Caenorhabditis elegans CELE_F25E5.5 – F-box domain-containing protein [O76651]

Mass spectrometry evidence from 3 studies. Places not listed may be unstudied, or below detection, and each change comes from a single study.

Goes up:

- UV-B (60 mJ/cm2, 6 h) vs mock treatment — whole L1 larvae of Caenorhabditis elegans (wild type N2) — 3.1× (n=5)
- UV-B (60 mJ/cm2, 6 h) vs mock treatment — whole L1 larvae of Caenorhabditis elegans lin-52(n771) mutants — 2.6× (n=5)

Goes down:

- daf-2(e1370) vs wild type, both at day 15 of adulthood — whole adult C. elegans worms — 4.9× (n=4)

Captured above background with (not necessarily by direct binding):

- Hsp16.2 pull-down vs pre-immune serum control, at 20 °C — antiserum co-immunoprecipitations from lysate of mixed-stage Caenorhabditis elegans worms — quantified only in Hsp16.2 20 °C (n=3)